**Brd4 (Bromodomain containing 4), Rattus norvegicus**

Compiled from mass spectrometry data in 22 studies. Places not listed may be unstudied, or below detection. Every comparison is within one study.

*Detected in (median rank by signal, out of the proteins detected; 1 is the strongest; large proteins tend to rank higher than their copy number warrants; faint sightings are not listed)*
- R28 cells  #600 of 4200 (1 study)
- heart primordium  #1100 of 7200 (1 study)
- primitive heart tube  #1500 of 7100 (1 study)
- thymus  #1200 of 3800 (1 study)
- INS-1 cells  #1300 of 5000 (1 study)
- INS-1E cells  #2800 of 10000 (1 study)
- bone marrow mesenchymal stromal cells  #2400 of 7300 (1 study)
- liver  #1900 of 4600 (3 studies, 1900 to 2500)
- cerebellum molecular layer  #2300 of 5100 (1 study)
- cardiomyocytes  #2000 of 4000 (1 study)
- neurointermediate lobe of pituitary  #2900 of 7800 (1 study)
- astrocytes  #2000 of 3700 (1 study)
- RCS cells  #2000 of 3400 (1 study)
- heart  #2900 of 6500 (2 studies, 2400 to 3500)
- cerebellar white matter  #2600 of 4900 (1 study)
- cultured neuronal cells  #3300 of 6300 (1 study)
- NR8383 cells  #3300 of 6000 (1 study)
- Sertoli cells  #3000 of 4400 (1 study)
- cortical neurons  #3100 of 4700 (1 study)
- glomerulus  #3600 of 6200 (1 study)
- kidney tubules  #3700 of 5900 (1 study)
- kidney  #4200 of 7600 (2 studies, 4200 to 4300)
- spinal cord  #4100 of 7100 (1 study)

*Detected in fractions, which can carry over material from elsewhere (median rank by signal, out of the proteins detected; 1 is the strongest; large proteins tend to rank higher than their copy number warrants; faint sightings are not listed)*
- INS-1E cells, membranes  #1200 of 9300 (1 study)
- INS-1E cells, nucleus  #2400 of 9300 (1 study)

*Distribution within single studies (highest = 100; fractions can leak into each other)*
- fractions of INS-1E cells: membranes 100, nucleus 44, whole 33, cytoplasm 6

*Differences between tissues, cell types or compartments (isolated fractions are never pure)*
- cytoplasm vs total lysate, in Rattus norvegicus INS-1E cells: 9.5-fold lower (n=3)
- membrane fraction vs total lysate, in Rattus norvegicus INS-1E cells: 2.5-fold higher (n=3)